# Gallus gallus Proteasomal ubiquitin receptor ADRM1 (ADRM1) [Q98SH3]

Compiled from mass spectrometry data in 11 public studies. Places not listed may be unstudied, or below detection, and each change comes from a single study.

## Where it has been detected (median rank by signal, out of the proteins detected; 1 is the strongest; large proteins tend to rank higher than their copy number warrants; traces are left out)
skeletal muscle | #500 of 1000 (1 study)
chondrogenic micromass culture | #1500 of 5900 (1 study)
bursa of Fabricius (Gallus gallus with Reticuloendotheliosis virus) | #1600 of 5600 (1 study)
midbrain | #1700 of 5800 (1 study)
upper beak epithelium | #890 of 1500 (1 study)
brain | #1900 of 6300 (1 study)
egg tooth | #940 of 1400 (1 study)
DT40 cells | #1700 of 4100 (1 study)
DF-1 cells | #1400 of 2800 (1 study)
DF-1 cells (Gallus gallus with Infectious bursal disease virus) | #1400 of 2900 (1 study)
embryonic fibroblasts | #1300 of 2300 (1 study)
liver | #1800 of 3300 (2 studies, 740 to 2800)

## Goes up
day 15 vs day 1 of chondrogenic culture — chondrogenic micromass cultures from chicken embryonic limb bud chondroprogenitor cells — 1.6× (n=3)
day 6 vs day 1 of chondrogenic culture — chondrogenic micromass cultures from chicken embryonic limb bud chondroprogenitor cells — 1.7× (n=3)

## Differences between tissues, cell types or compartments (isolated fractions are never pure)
migrasomes (collagen) vs cell body — Gallus gallus embryo cells — 1.3× lower (n=3)
migrasomes (trypsin) vs cell body — Gallus gallus embryo cells — 1.5× lower (n=2)